Cathelicidin (CAMP), Felis catus

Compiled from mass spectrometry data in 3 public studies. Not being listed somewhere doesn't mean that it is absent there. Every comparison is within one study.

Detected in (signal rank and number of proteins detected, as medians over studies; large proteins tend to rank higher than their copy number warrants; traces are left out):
- urine: #35 of 200 (1 study)
- blood serum: #250 of 1600 (1 study)
- renal cortex: #1500 of 2600 (1 study)
- renal medulla: #1700 of 2400 (1 study)